## At3g19508 (LYR motif-containing protein At3g19508) in Arabidopsis thaliana [Q1G3M2]

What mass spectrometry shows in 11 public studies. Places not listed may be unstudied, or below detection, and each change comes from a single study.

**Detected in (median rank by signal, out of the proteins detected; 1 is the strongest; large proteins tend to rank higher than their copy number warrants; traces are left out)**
whole plant [#1800 of 7700 (2 studies, 150 to 3600)]
seedling [#2900 of 6200 (2 studies, 2100 to 3700)]
cell suspension culture [#2600 of 4800 (1 study)]
root [#3900 of 7600 (3 studies, 2700 to 4500)]
seed [#5000 of 7800 (1 study)]

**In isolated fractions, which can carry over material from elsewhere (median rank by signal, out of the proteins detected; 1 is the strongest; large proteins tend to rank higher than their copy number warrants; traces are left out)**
cell suspension culture, soluble fraction [#1400 of 6000 (1 study)]

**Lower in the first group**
nitrogen starvation vs control with nitrogen [Arabidopsis thaliana Col-0 plants]: 3.3-fold (n=4)
nitrogen starvation vs control with nitrogen, in atg5 knockout [Arabidopsis thaliana plants]: 10-fold (n=4)
nitrogen starvation vs control with nitrogen, in atg7 knockout [Arabidopsis thaliana plants]: 21-fold (n=4)
nitrogen starvation vs control with nitrogen, in atg8 nine-gene mutant [Arabidopsis thaliana plants]: 13-fold (n=4)

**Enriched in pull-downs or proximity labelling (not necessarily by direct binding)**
MTF BirA mitochondrial pull-down vs wild-type control pull-down [streptavidin pull-downs of mitochondria from Arabidopsis thaliana root cell cultures]: 3.3-fold (n=3)
mRACE pull-down of MTF-labelled mitochondria vs wild-type negative control, root cultures [mRACE affinity purifications from Arabidopsis thaliana root cultures]: 3.6-fold (n=3)